Chromodomain-helicase-DNA-binding protein 1-like (chd1l) in Danio rerio [Q7ZU90]

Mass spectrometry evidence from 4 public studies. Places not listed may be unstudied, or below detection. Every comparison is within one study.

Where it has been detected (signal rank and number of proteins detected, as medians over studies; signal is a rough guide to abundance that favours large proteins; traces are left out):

- PAC2 cells  #2000 of 6400 (1 study)
- sperm  #2000 of 4700 (1 study)
- liver  #2500 of 5200 (1 study)
- embryo  #3400 of 7700 (1 study)

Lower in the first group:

- day 28 (late stationary phase) vs day 4 (early exponential phase) — zebrafish PAC2 embryonic cell line cultured cells — 1.6× (n=3)